Title: Aedes aegypti Protein disulfide isomerase (5574976)

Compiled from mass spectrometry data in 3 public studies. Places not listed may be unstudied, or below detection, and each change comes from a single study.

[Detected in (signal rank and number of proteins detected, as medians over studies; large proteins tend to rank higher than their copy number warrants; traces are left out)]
Aag-2 cells (Aedes aegypti with Chikungunya virus); #37 of 1300 (1 study)
Aag-2 cells; #52 of 1400 (1 study)
larva; #320 of 860 (1 study)
embryo (Aedes aegypti with Wolbachia pipientis); #520 of 1000 (1 study)
testis (Aedes aegypti with Wolbachia pipientis); #900 of 2400 (1 study)